Saccharomyces cerevisiae Peroxiredoxin AHP1 (AHP1) [P38013]

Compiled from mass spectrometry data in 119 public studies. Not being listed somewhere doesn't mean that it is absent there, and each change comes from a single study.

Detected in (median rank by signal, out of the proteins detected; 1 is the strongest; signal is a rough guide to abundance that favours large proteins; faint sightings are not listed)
• colonies; rank 30 of 2500 (1 study)
• cultured cells; rank 62 of 2800 (97 studies, middle half 26 to 160)
• meiotic cells; rank 180 of 2600 (1 study)
• yeast bread (Triticum aestivum with Saccharomyces cerevisiae); rank 510 of 1400 (1 study)

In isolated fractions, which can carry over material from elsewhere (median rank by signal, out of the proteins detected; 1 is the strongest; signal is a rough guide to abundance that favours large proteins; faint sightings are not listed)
• cultured cells, cytosol; rank 61 of 2600 (1 study)
• cultured cells, monosome fraction F1; rank 53 of 1000 (1 study)
• cultured cells, polysome fraction F2 (disomes); rank 60 of 920 (1 study)
• cultured cells, polysome fraction F3; rank 74 of 840 (1 study)
• cultured cells, 12,000 g pellet; rank 160 of 3600 (1 study)
• cultured cells, 6,000 g pellet; rank 180 of 4000 (1 study)
• cultured cells, nucleus; rank 170 of 3300 (1 study)
• cultured cells, polysome fraction F4; rank 84 of 810 (1 study)
• cultured cells, 24,000 g pellet; rank 180 of 3400 (1 study)
• cultured cells, 3,000 g pellet; rank 190 of 3900 (1 study)
• cultured cells, heavy polysome fraction F5; rank 85 of 680 (1 study)
• cultured cells, soluble fraction; rank 160 of 2200 (4 studies, 18 to 320)
• cultured cells, 1,000 g pellet; rank 220 of 3900 (1 study)
• cultured cells, mitochondria; rank 350 of 3000 (3 studies, 280 to 710)
• cultured cells, 78,000 g pellet; rank 390 of 2800 (1 study)
• cultured cells, vacuoles; rank 320 of 1600 (4 studies, 240 to 550)
• cultured cells, insoluble fraction; rank 470 of 3000 (2 studies, 260 to 670)
• cultured cells, vacuolar membrane; rank 710 of 2600 (1 study)
• cultured cells, chromatin; rank 1000 of 4300 (2 studies, 840 to 1200)

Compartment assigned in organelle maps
• cytosol; yeast cells

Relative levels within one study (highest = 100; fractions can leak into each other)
• fractions of cultured cells: whole 100, crude membranes 11, carbonate-washed membranes 10, ER membranes, Rtn1 immunoisolation 5
• fractions of cultured cells: 50 kDa filter retentate 100, 30 kDa filter retentate 89, 100 kDa filter retentate 46
• fractions of cultured cells: cytosol 100, 3,000 g pellet 26, 6,000 g pellet 23, 1,000 g pellet 22, down to 78,000 g pellet 6

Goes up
• nitrogen limitation (C/N 50) vs carbon limitation [Saccharomyces cerevisiae chemostat cultures at dilution rate 0.2 per hour]: 5.1× (n=2)
• nitrogen limitation (C/N 115) vs carbon limitation [Saccharomyces cerevisiae chemostat cultures at dilution rate 0.2 per hour]: 8.1× (n=2)
• NatB catalytic subunit (naa20) knockout vs wild type, both in synthetic complete medium at 30 °C [BY4741 yeast cells]: 1.5× (n=4)
• ups1Δ vs wild type [Saccharomyces cerevisiae cells grown in synthetic complete glucose medium]: 1.5× (n=4)
• 42 °C for 60 min vs 25 °C, wild type [Saccharomyces cerevisiae cells]: 2× (n=3)
• 37 °C for 60 min vs 25 °C, wild type [Saccharomyces cerevisiae cells]: 1.7× (n=3)
• heat stress (39 C) vs unstressed [formaldehyde cross-linked total lysate (low-speed clarified) of Saccharomyces cerevisiae cells expressing Myc-tagged Tpk3]: 1.8× (n=3)
• desiccated and rehydrated soluble fraction vs total lysate [clarified lysate of Saccharomyces cerevisiae BY4742 cells from log-phase culture]: 1.9× (n=3)
• prior heat shock vs no heat shock, 1 h glucose starvation [haploid Saccharomyces cerevisiae cells grown in SCD medium]: 1.6× (n=4)

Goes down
• Hsf1 depletion with Msn2/Msn4 deletion vs wild type, at 37 °C for 60 min [Saccharomyces cerevisiae cells]: 2.4× (n=3)
• Hsf1 depletion with Msn2/Msn4 deletion vs wild type, at 42 °C for 60 min [Saccharomyces cerevisiae cells]: 3× (n=3)
• Hsf1 depletion with Msn2/Msn4 deletion vs control strain, at 37 °C for 30 min [Saccharomyces cerevisiae anchor-away strain cells]: 3.9× (n=3)
• Cdc48 C115S mutant vs wild type, at 24 h of growth [Saccharomyces cerevisiae whole-cell lysates from liquid culture]: 2.5× (n=4)
• HARS V133F vs wild-type HARS [humanized Saccharomyces cerevisiae cells expressing human HARS]: 1.6× (n=3)
• ethanol vs glucose as carbon source, wild type [Saccharomyces cerevisiae cells]: 2.4× (n=4)
• oleate vs glucose as carbon source [whole cells of Saccharomyces cerevisiae strain BY4741]: 2.2× (n=4)

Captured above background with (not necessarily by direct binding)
• HA-PUB1 mutant N pull-down vs background control pull-down [anti-HA pull-downs from Saccharomyces cerevisiae cell lysates]: 5.2× (n=5)
• eGFP-Atg8 pull-down vs untagged control [anti-GFP pull-downs from rapamycin-treated Saccharomyces cerevisiae cells]: 2.3× (n=4)
• Hsp78-GFP pull-down vs control pull-down, both in rho0 cells [anti-GFP pull-downs from Saccharomyces cerevisiae rho0 cells lacking mitochondrial DNA grown in galactose medium]: 2.5× (n=4)
• Pwp2-GFP pull-down vs GFP alone, both with b2-DHFR clogger induced [GFP-Trap pull-downs from baker's yeast cells]: quantified only in Pwp2 clogger (n=4)

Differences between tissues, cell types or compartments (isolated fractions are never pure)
• Elo3-isolated ER membranes vs whole cell lysate [Saccharomyces cerevisiae cells expressing Elo3 bait grown in SCD complete medium]: 17× lower (n=3)
• Rtn1-isolated ER membranes vs whole cell lysate [Saccharomyces cerevisiae cells expressing Rtn1 bait grown in SCD complete medium]: 13× lower (n=3)

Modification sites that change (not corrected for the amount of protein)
• S30 phosphorylation (P38013): starvation vs exponential growth [Saccharomyces cerevisiae BY4741 cells]: 1.5× higher (n=2)
• S44 phosphorylation (P38013): nitrogen starvation vs exponential growth, wild type [Saccharomyces cerevisiae wild-type cells grown in synthetic dextrose complete medium]: 1.6× higher (n=6)
• T123 phosphorylation (P38013): nitrogen starvation vs exponential growth, wild type [Saccharomyces cerevisiae wild-type cells grown in synthetic dextrose complete medium]: 1.7× higher (n=6)